## cpsf-4 Cleavage and Polyadenylation Specificity Factor, Caenorhabditis elegans

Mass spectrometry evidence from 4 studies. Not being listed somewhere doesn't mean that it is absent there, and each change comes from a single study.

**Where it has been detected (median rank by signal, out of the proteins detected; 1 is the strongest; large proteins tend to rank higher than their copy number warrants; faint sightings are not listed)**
  whole body	rank 3400 of 5200 (2 studies, 3300 to 3500)

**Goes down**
  adult day 12 vs adult day 2, both control RNAi, in whole adult Caenorhabditis elegans worms fed E. coli HT115: 1.6-fold (n=5)

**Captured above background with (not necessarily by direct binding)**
  UV-crosslinked vs non-crosslinked oligo(dT) capture, wild type, in oligo(dT) pull-downs from young adult wild-type Caenorhabditis elegans worms: quantified only in WT crosslinked (n=2)
  UV-crosslinked vs non-crosslinked oligo(dT) capture, vhl-1(ok161) mutant, in oligo(dT) pull-downs from young adult vhl-1(ok161) mutant Caenorhabditis elegans worms: quantified only in vhl-1 crosslinked (n=2)